## MTR 5-methyltetrahydrofolate--homocysteine methyltransferase, Gallus gallus

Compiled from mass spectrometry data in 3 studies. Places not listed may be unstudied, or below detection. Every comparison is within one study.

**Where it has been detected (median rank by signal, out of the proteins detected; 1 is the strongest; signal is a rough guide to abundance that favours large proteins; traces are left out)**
* DT40 cells	no. 2800 of 6100 (1 study)
* liver	no. 3000 of 5300 (1 study)

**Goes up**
* day 15 vs day 1 of chondrogenic culture, in chondrogenic micromass cultures from chicken embryonic limb bud chondroprogenitor cells: 1.7-fold (n=3)